# Peptidyl-prolyl cis-trans isomerase E (PPIE) in Sus scrofa

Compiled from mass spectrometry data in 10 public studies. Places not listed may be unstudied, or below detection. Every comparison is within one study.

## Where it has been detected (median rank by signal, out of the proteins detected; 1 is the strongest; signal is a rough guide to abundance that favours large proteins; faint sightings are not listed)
• longissimus dorsi muscle	#80 of 5100 (1 study)
• proximal colon	#93 of 3500 (1 study)
• duodenum	#110 of 3500 (1 study)
• stomach pylorus	#110 of 3000 (1 study)
• distal colon	#190 of 3200 (1 study)
• cerebral cortex	#280 of 4600 (1 study)
• ileum	#300 of 3300 (1 study)
• jejunum	#610 of 3500 (1 study)
• granulosa cells	#990 of 4300 (1 study)
• pancreas	#2400 of 6500 (2 studies, 2100 to 2800)
• heart	#1600 of 2400 (1 study)
• liver	#2500 of 5600 (1 study)
• cecum	#2000 of 3500 (1 study)
• pancreatic ductal organoids	#3100 of 8300 (1 study)
• lung	#4200 of 6100 (1 study)